## TG 18:0_18:1_24:1

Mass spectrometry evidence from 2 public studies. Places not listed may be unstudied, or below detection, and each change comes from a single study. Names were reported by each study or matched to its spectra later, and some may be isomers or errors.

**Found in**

whole body (Haemonchus contortus)  1 study
adrenal gland (Mus musculus)  1 study
brown adipose tissue (Mus musculus)  1 study